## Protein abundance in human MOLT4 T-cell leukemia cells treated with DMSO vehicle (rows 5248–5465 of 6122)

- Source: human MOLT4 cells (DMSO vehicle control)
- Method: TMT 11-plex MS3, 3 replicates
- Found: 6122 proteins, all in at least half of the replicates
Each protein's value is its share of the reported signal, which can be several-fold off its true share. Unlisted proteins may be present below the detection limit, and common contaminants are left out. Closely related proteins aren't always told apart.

5248. WDR62 WD repeat-containing protein 62 [O43379]: 2.9 ppm
5249. UBE2B Ubiquitin-conjugating enzyme E2 B [P63146]: 2.9 ppm
5250. PTPRE Receptor-type tyrosine-protein phosphatase epsilon [P23469]: 2.9 ppm
5251. MON1B Vacuolar fusion protein MON1 homolog B [Q7L1V2]: 2.9 ppm
5252. CACUL1 CDK2-associated and cullin domain-containing protein 1 [Q86Y37]: 2.9 ppm
5253. ANKS1A Ankyrin repeat and SAM domain-containing protein 1A [Q92625]: 2.9 ppm
5254. SGO2 Shugoshin 2 [Q562F6]: 2.9 ppm
5255. TANGO6 Transport and Golgi organization protein 6 homolog [Q9C0B7]: 2.9 ppm
5256. CNNM4 Metal transporter CNNM4 [Q6P4Q7]: 2.9 ppm
5257. UBAP1 Ubiquitin-associated protein 1 [Q9NZ09]: 2.8 ppm
5258. DOP1B Protein DOP1B [Q9Y3R5]: 2.8 ppm
5259. AP5Z1 AP-5 complex subunit zeta-1 [O43299]: 2.8 ppm
5260. KBTBD7/KBTBD6 Kelch repeat and BTB domain-containing protein 7 [Q8WVZ9]: 2.8 ppm
5261. ECPAS Proteasome adapter and scaffold protein ECM29 [Q5VYK3]: 2.8 ppm
5262. ATP2B1/ATP2B2 Plasma membrane calcium-transporting ATPase 1 [P20020]: 2.8 ppm
5263. MELK Maternal embryonic leucine zipper kinase [Q14680]: 2.8 ppm
5264. HDHD3 Haloacid dehalogenase-like hydrolase domain-containing protein 3 [Q9BSH5]: 2.8 ppm
5265. TAF9 Transcription initiation factor TFIID subunit 9 [Q16594]: 2.8 ppm
5266. TXNIP Thioredoxin-interacting protein [Q9H3M7]: 2.8 ppm
5267. ARHGAP31 Rho GTPase-activating protein 31 [Q2M1Z3]: 2.8 ppm
5268. ERVK3-1 Endogenous retrovirus group K3 member 1 [B3KNS4]: 2.8 ppm
5269. MIER3 Mesoderm induction early response protein 3 [Q7Z3K6]: 2.8 ppm
5270. CTTN Src substrate cortactin [Q14247]: 2.8 ppm
5271. PRRC2B Protein PRRC2B [Q5JSZ5]: 2.8 ppm
5272. SIKE1 Suppressor of IKBKE 1 [Q9BRV8]: 2.8 ppm
5273. BBS7 BBSome complex member BBS7 [Q8IWZ6]: 2.8 ppm
5274. RPUSD3 Mitochondrial mRNA pseudouridine synthase RPUSD3 [Q6P087]: 2.8 ppm
5275. MGAT2 Alpha-1,6-mannosyl-glycoprotein 2-beta-N-acetylglucosaminyltransferase [Q10469]: 2.8 ppm
5276. LRRC8C Volume-regulated anion channel subunit LRRC8C [Q8TDW0]: 2.8 ppm
5277. RELL1 RELT-like protein 1 [Q8IUW5]: 2.7 ppm
5278. CSRP2 Cysteine and glycine-rich protein 2 [Q16527]: 2.7 ppm
5279. ABCB10 ATP-binding cassette sub-family B member 10, mitochondrial [Q9NRK6]: 2.7 ppm
5280. AP1AR AP-1 complex-associated regulatory protein [Q63HQ0]: 2.7 ppm
5281. HPS3 BLOC-2 complex member HPS3 [Q969F9]: 2.7 ppm
5282. TAPBPL Tapasin-related protein [Q9BX59]: 2.7 ppm
5283. SKA2 Spindle and kinetochore-associated protein 2 [Q8WVK7]: 2.7 ppm
5284. ANGEL2 Protein angel homolog 2 [Q5VTE6]: 2.7 ppm
5285. C3orf38 Uncharacterized protein C3orf38 [Q5JPI3]: 2.7 ppm
5286. SNX18 Sorting nexin-18 [Q96RF0]: 2.7 ppm
5287. JRKL Jerky protein homolog-like [Q9Y4A0]: 2.7 ppm
5288. ABL2 Tyrosine-protein kinase ABL2 [P42684]: 2.7 ppm
5289. TECPR1 Tectonin beta-propeller repeat-containing protein 1 [Q7Z6L1]: 2.7 ppm
5290. CRACR2A EF-hand calcium-binding domain-containing protein 4B [Q9BSW2]: 2.7 ppm
5291. ESPL1 Separin [Q14674]: 2.7 ppm
5292. SAMD4B Protein Smaug homolog 2 [Q5PRF9]: 2.7 ppm
5293. ZMYND11 Zinc finger MYND domain-containing protein 11 [Q15326]: 2.7 ppm
5294. APAF1 Apoptotic protease-activating factor 1 [O14727]: 2.6 ppm
5295. NTHL1 Endonuclease III-like protein 1 [P78549]: 2.6 ppm
5296. EML3 Echinoderm microtubule-associated protein-like 3 [Q32P44]: 2.6 ppm
5297. PLEKHF1 Pleckstrin homology domain-containing family F member 1 [Q96S99]: 2.6 ppm
5298. COMMD10 COMM domain-containing protein 10 [Q9Y6G5]: 2.6 ppm
5299. WDR41 WD repeat-containing protein 41 [Q9HAD4]: 2.6 ppm
5300. UBR2 E3 ubiquitin-protein ligase UBR2 [Q8IWV8]: 2.6 ppm
5301. CDK4 Cyclin-dependent kinase 4 [P11802]: 2.6 ppm
5302. NEPRO Nucleolus and neural progenitor protein [Q6NW34]: 2.6 ppm
5303. DDX28 Probable ATP-dependent RNA helicase DDX28 [Q9NUL7]: 2.6 ppm
5304. BAHD1 Bromo adjacent homology domain-containing 1 protein [Q8TBE0]: 2.6 ppm
5305. TRIM5 Tripartite motif-containing protein 5 [Q9C035]: 2.6 ppm
5306. ZDHHC17 Palmitoyltransferase ZDHHC17 [Q8IUH5]: 2.6 ppm
5307. RAB2B Ras-related protein Rab-2B [Q8WUD1]: 2.6 ppm
5308. PPP1R12C Protein phosphatase 1 regulatory subunit 12C [Q9BZL4]: 2.6 ppm
5309. IQCB1 IQ calmodulin-binding motif-containing protein 1 [Q15051]: 2.6 ppm
5310. SOS1 Son of sevenless homolog 1 [Q07889]: 2.6 ppm
5311. PIEZO1 Piezo-type mechanosensitive ion channel component 1 [Q92508]: 2.6 ppm
5312. AP4B1 AP-4 complex subunit beta-1 [Q9Y6B7]: 2.6 ppm
5313. BCL7C B-cell CLL/lymphoma 7 protein family member C [Q8WUZ0]: 2.6 ppm
5314. DMAC2L ATP synthase subunit s, mitochondrial [Q99766]: 2.6 ppm
5315. SARAF Store-operated calcium entry-associated regulatory factor [Q96BY9]: 2.6 ppm
5316. RNF31 E3 ubiquitin-protein ligase RNF31 [Q96EP0]: 2.6 ppm
5317. CLK1 Dual specificity protein kinase CLK1 [P49759]: 2.6 ppm
5318. MUTYH Adenine DNA glycosylase [Q9UIF7]: 2.6 ppm
5319. PDLIM7 PDZ and LIM domain protein 7 [Q9NR12]: 2.6 ppm
5320. DNAJB14 DnaJ homolog subfamily B member 14 [Q8TBM8]: 2.6 ppm
5321. FBXL20 F-box/LRR-repeat protein 20 [Q96IG2]: 2.5 ppm
5322. MED13L Mediator of RNA polymerase II transcription subunit 13-like [Q71F56]: 2.5 ppm
5323. UBTD2/UBTD1 Ubiquitin domain-containing protein 2 [Q8WUN7]: 2.5 ppm
5324. BSDC1 BSD domain-containing protein 1 [Q9NW68]: 2.5 ppm
5325. ZNF431/ZNF98/ZNF492 Zinc finger protein 431 [Q8TF32]: 2.5 ppm
5326. TSR3 18S rRNA aminocarboxypropyltransferase [Q9UJK0]: 2.5 ppm
5327. ARL6IP6 ADP-ribosylation factor-like protein 6-interacting protein 6 [Q8N6S5]: 2.5 ppm
5328. LOC728743 C2H2-type domain-containing protein [B7ZLF3]: 2.5 ppm
5329. MLST8 Target of rapamycin complex subunit LST8 [Q9BVC4]: 2.5 ppm
5330. AMFR E3 ubiquitin-protein ligase AMFR [Q9UKV5]: 2.5 ppm
5331. LZTS1 Leucine zipper putative tumor suppressor 1 [Q9Y250]: 2.5 ppm
5332. ZNF711 Zinc finger protein 711 [Q9Y462]: 2.5 ppm
5333. C1orf122 Uncharacterized protein C1orf122 [Q6ZSJ8]: 2.5 ppm
5334. FSD1 Fibronectin type III and SPRY domain-containing protein 1 [Q9BTV5]: 2.5 ppm
5335. MBD4 Methyl-CpG-binding domain protein 4 [O95243]: 2.5 ppm
5336. WDSUB1 WD repeat, SAM and U-box domain-containing protein 1 [Q8N9V3]: 2.5 ppm
5337. PRORP Mitochondrial ribonuclease P catalytic subunit [O15091]: 2.5 ppm
5338. SIN3B Paired amphipathic helix protein Sin3b [O75182]: 2.5 ppm
5339. PIP5K1A Phosphatidylinositol 4-phosphate 5-kinase type-1 alpha [Q99755]: 2.5 ppm
5340. CDK5RAP1 Mitochondrial tRNA methylthiotransferase CDK5RAP1 [Q96SZ6]: 2.5 ppm
5341. PIAS4 E3 SUMO-protein ligase PIAS4 [Q8N2W9]: 2.5 ppm
5342. AUH Methylglutaconyl-CoA hydratase, mitochondrial [Q13825]: 2.5 ppm
5343. ACOT1/ACOT2 Acyl-coenzyme A thioesterase 1 [Q86TX2]: 2.5 ppm
5344. LMTK2 Serine/threonine-protein kinase LMTK2 [Q8IWU2]: 2.5 ppm
5345. ORC1 Origin recognition complex subunit 1 [Q13415]: 2.5 ppm
5346. MCM10 Protein MCM10 homolog [Q7L590]: 2.5 ppm
5347. ZNF100/ZNF737 Zinc finger protein 100 [Q8IYN0]: 2.4 ppm
5348. BCKDHB 2-oxoisovalerate dehydrogenase subunit beta, mitochondrial [P21953]: 2.4 ppm
5349. ARB2A Cotranscriptional regulator ARB2A [Q8WUF8]: 2.4 ppm
5350. SEPHS2 Selenide, water dikinase 2 [Q99611]: 2.4 ppm
5351. MTMR9 Myotubularin-related protein 9 [Q96QG7]: 2.4 ppm
5352. MAPT Microtubule-associated protein tau [P10636]: 2.4 ppm
5353. PHC1 Polyhomeotic-like protein 1 [P78364]: 2.4 ppm
5354. NCOA3 Nuclear receptor coactivator 3 [Q9Y6Q9]: 2.4 ppm
5355. KDM5B Lysine-specific demethylase 5B [Q9UGL1]: 2.4 ppm
5356. IP6K1 Inositol hexakisphosphate kinase 1 [Q92551]: 2.4 ppm
5357. WDR83 WD repeat domain-containing protein 83 [Q9BRX9]: 2.4 ppm
5358. MLKL Mixed lineage kinase domain-like protein [Q8NB16]: 2.4 ppm
5359. ITPK1 Inositol-tetrakisphosphate 1-kinase [Q13572]: 2.4 ppm
5360. ZNF362 Zinc finger protein 362 [Q5T0B9]: 2.4 ppm
5361. SCO1 Protein SCO1 homolog, mitochondrial [O75880]: 2.4 ppm
5362. TMEM115 Transmembrane protein 115 [Q12893]: 2.4 ppm
5363. Mgu Uroporphyrinogen-III synthase [P10746]: 2.4 ppm
5364. COA1 Cytochrome c oxidase assembly factor 1 homolog [Q9GZY4]: 2.4 ppm
5365. CDIPT CDP-diacylglycerol--inositol 3-phosphatidyltransferase [O14735]: 2.4 ppm
5366. UBL7 Ubiquitin-like protein 7 [Q96S82]: 2.4 ppm
5367. IFT70A/IFT70B Intraflagellar transport protein 70A [Q86WT1]: 2.4 ppm
5368. PARP4 Protein mono-ADP-ribosyltransferase PARP4 [Q9UKK3]: 2.3 ppm
5369. SSBP2 Single-stranded DNA-binding protein 2 [P81877]: 2.3 ppm
5370. SUPT20H Transcription factor SPT20 homolog [Q8NEM7]: 2.3 ppm
5371. LCOR Ligand-dependent corepressor [Q96JN0]: 2.3 ppm
5372. PIK3C2A Phosphatidylinositol 4-phosphate 3-kinase C2 domain-containing subunit alpha [O00443]: 2.3 ppm
5373. MIS18BP1 Mis18-binding protein 1 [Q6P0N0]: 2.3 ppm
5374. DEPDC1B DEP domain-containing protein 1B [Q8WUY9]: 2.3 ppm
5375. FCF1 rRNA-processing protein FCF1 homolog [Q9Y324]: 2.3 ppm
5376. METTL18 Histidine protein methyltransferase 1 homolog [O95568]: 2.3 ppm
5377. FBXL19 F-box/LRR-repeat protein 19 [Q6PCT2]: 2.3 ppm
5378. PPP1R11 E3 ubiquitin-protein ligase PPP1R11 [O60927]: 2.3 ppm
5379. MRTFA Myocardin-related transcription factor A [Q969V6]: 2.3 ppm
5380. TMCO6 Transmembrane and coiled-coil domain-containing protein 6 [Q96DC7]: 2.3 ppm
5381. ATP7A Copper-transporting ATPase 1 [Q04656]: 2.3 ppm
5382. RAB15 Ras-related protein Rab-15 [P59190]: 2.3 ppm
5383. BTBD2 BTB/POZ domain-containing protein 2 [Q9BX70]: 2.3 ppm
5384. NSUN4 5-cytosine rRNA methyltransferase NSUN4 [Q96CB9]: 2.3 ppm
5385. TTK Dual specificity protein kinase TTK [P33981]: 2.3 ppm
5386. ZC3H6 Zinc finger CCCH domain-containing protein 6 [P61129]: 2.3 ppm
5387. FOXO3 Forkhead box protein O3 [O43524]: 2.3 ppm
5388. RCHY1 RING finger and CHY zinc finger domain-containing protein 1 [Q96PM5]: 2.3 ppm
5389. TMED3 Transmembrane emp24 domain-containing protein 3 [Q9Y3Q3]: 2.3 ppm
5390. RFXANK DNA-binding protein RFXANK [O14593]: 2.3 ppm
5391. INO80 Chromatin-remodeling ATPase INO80 [Q9ULG1]: 2.3 ppm
5392. SNX11 Sorting nexin-11 [Q9Y5W9]: 2.3 ppm
5393. CNOT8 CCR4-NOT transcription complex subunit 8 [Q9UFF9]: 2.3 ppm
5394. PSRC1 Proline/serine-rich coiled-coil protein 1 [Q6PGN9]: 2.2 ppm
5395. IFT88 Intraflagellar transport protein 88 homolog [Q13099]: 2.2 ppm
5396. IRAK1 Interleukin-1 receptor-associated kinase 1 [P51617]: 2.2 ppm
5397. EP300 Histone acetyltransferase p300 [Q09472]: 2.2 ppm
5398. SPG11 Spatacsin [Q96JI7]: 2.2 ppm
5399. RESF1 Retroelement silencing factor 1 [Q9HCM1]: 2.2 ppm
5400. TAF3 Transcription initiation factor TFIID subunit 3 [Q5VWG9]: 2.2 ppm
5401. IFT46 Intraflagellar transport protein 46 homolog [Q9NQC8]: 2.2 ppm
5402. BCL11A BCL11 transcription factor A [Q9H165]: 2.2 ppm
5403. ZNRF2 E3 ubiquitin-protein ligase ZNRF2 [Q8NHG8]: 2.2 ppm
5404. LONP2 Lon protease homolog 2, peroxisomal [Q86WA8]: 2.2 ppm
5405. TRAPPC6A Trafficking protein particle complex subunit 6A [O75865]: 2.2 ppm
5406. PTAR1 Protein prenyltransferase alpha subunit repeat-containing protein 1 [Q7Z6K3]: 2.2 ppm
5407. RCBTB2 RCC1 and BTB domain-containing protein 2 [O95199]: 2.2 ppm
5408. RAD51B DNA repair protein RAD51 homolog 2 [O15315]: 2.2 ppm
5409. SAMD9L Sterile alpha motif domain-containing protein 9-like [Q8IVG5]: 2.2 ppm
5410. SLC38A10 Solute carrier family 38 member 10 [Q9HBR0]: 2.2 ppm
5411. PUS3 tRNA pseudouridine(38/39) synthase [Q9BZE2]: 2.2 ppm
5412. SNAPC1 snRNA-activating protein complex subunit 1 [Q16533]: 2.2 ppm
5413. ICE2 Little elongation complex subunit 2 [Q659A1]: 2.2 ppm
5414. RSPRY1 RING finger and SPRY domain-containing protein 1 [Q96DX4]: 2.2 ppm
5415. PIK3R2 Phosphatidylinositol 3-kinase regulatory subunit beta [O00459]: 2.1 ppm
5416. PHYH Phytanoyl-CoA dioxygenase, peroxisomal [O14832]: 2.1 ppm
5417. EPB41L1 Band 4.1-like protein 1 [Q9H4G0]: 2.1 ppm
5418. PAGR1 PAXIP1-associated glutamate-rich protein 1 [Q9BTK6]: 2.1 ppm
5419. ALG2 Alpha-1,3/1,6-mannosyltransferase ALG2 [Q9H553]: 2.1 ppm
5420. CEP120 Centrosomal protein of 120 kDa [Q8N960]: 2.1 ppm
5421. SLC39A7 Zinc transporter SLC39A7 [Q92504]: 2.1 ppm
5422. PARS2 Probable proline--tRNA ligase, mitochondrial [Q7L3T8]: 2.1 ppm
5423. CASTOR2 Cytosolic arginine sensor for mTORC1 subunit 2 [A6NHX0]: 2.1 ppm
5424. ZNF3 Zinc finger protein 3 [P17036]: 2.1 ppm
5425. ATG4C Cysteine protease ATG4C [Q96DT6]: 2.1 ppm
5426. ZHX1 Zinc fingers and homeoboxes protein 1 [Q9UKY1]: 2.1 ppm
5427. ATF7 Cyclic AMP-dependent transcription factor ATF-7 [P17544]: 2.1 ppm
5428. FOXJ3 Forkhead box protein J3 [Q9UPW0]: 2.1 ppm
5429. KBTBD8 Kelch repeat and BTB domain-containing protein 8 [Q8NFY9]: 2.1 ppm
5430. PLCG2 1-phosphatidylinositol 4,5-bisphosphate phosphodiesterase gamma-2 [P16885]: 2.1 ppm
5431. DDX11L8/DDX12P Putative ATP-dependent DNA helicase DDX11-like protein 8 [A8MPP1]: 2.1 ppm
5432. PRDM10 PR domain zinc finger protein 10 [Q9NQV6]: 2.1 ppm
5433. BEND5 BEN domain-containing protein 5 [Q7L4P6]: 2.1 ppm
5434. BACH1 Transcription regulator protein BACH1 [O14867]: 2.1 ppm
5435. ARHGAP26 Rho GTPase-activating protein 26 [Q9UNA1]: 2.1 ppm
5436. ZNF184 Zinc finger protein 184 [Q99676]: 2.1 ppm
5437. KLHDC4 Kelch domain-containing protein 4 [Q8TBB5]: 2.1 ppm
5438. CPNE2 Copine-2 [Q96FN4]: 2.1 ppm
5439. CDC37L1 Hsp90 co-chaperone Cdc37-like 1 [Q7L3B6]: 2.1 ppm
5440. ZCCHC17 Zinc finger CCHC domain-containing protein 17 [Q9NP64]: 2.1 ppm
5441. AP5B1 AP-5 complex subunit beta-1 [Q2VPB7]: 2.1 ppm
5442. CRTAP Cartilage-associated protein [O75718]: 2.1 ppm
5443. AMZ2 Archaemetzincin-2 [Q86W34]: 2.1 ppm
5444. RAB11FIP5 Rab11 family-interacting protein 5 [Q9BXF6]: 2.1 ppm
5445. ABHD6 Monoacylglycerol lipase ABHD6 [Q9BV23]: 2.1 ppm
5446. MARCHF5 E3 ubiquitin-protein ligase MARCHF5 [Q9NX47]: 2.1 ppm
5447. TANC1 Protein TANC1 [Q9C0D5]: 2.1 ppm
5448. TADA2B Transcriptional adapter 2-beta [Q86TJ2]: 2 ppm
5449. MRFAP1 MORF4 family-associated protein 1 [Q9Y605]: 2 ppm
5450. CRTC2 CREB-regulated transcription coactivator 2 [Q53ET0]: 2 ppm
5451. BNIP3 BCL2/adenovirus E1B 19 kDa protein-interacting protein 3 [Q12983]: 2 ppm
5452. ULBP2/RAET1G/RAET1L UL16-binding protein 2 [Q9BZM5]: 2 ppm
5453. SLC23A2 Solute carrier family 23 member 2 [Q9UGH3]: 2 ppm
5454. TEFM Transcription elongation factor, mitochondrial [Q96QE5]: 2 ppm
5455. SURF2 Surfeit locus protein 2 [Q15527]: 2 ppm
5456. PPP2R2D Serine/threonine-protein phosphatase 2A 55 kDa regulatory subunit B delta isoform [Q66LE6]: 2 ppm
5457. CFAP410 Cilia- and flagella-associated protein 410 [O43822]: 2 ppm
5458. TMSB15A/TMSB15B Thymosin beta-15A [P0CG34]: 2 ppm
5459. GON4L GON-4-like protein [Q3T8J9]: 2 ppm
5460. EHBP1L1 EH domain-binding protein 1-like protein 1 [Q8N3D4]: 2 ppm
5461. CDC25B M-phase inducer phosphatase 2 [P30305]: 2 ppm
5462. THTPA Thiamine-triphosphatase [Q9BU02]: 2 ppm
5463. ABAT 4-aminobutyrate aminotransferase, mitochondrial [P80404]: 2 ppm
5464. AIRIM AFG2-interacting ribosome maturation factor [Q9NX04]: 2 ppm
5465. PTPN7 Tyrosine-protein phosphatase non-receptor type 7 [P35236]: 2 ppm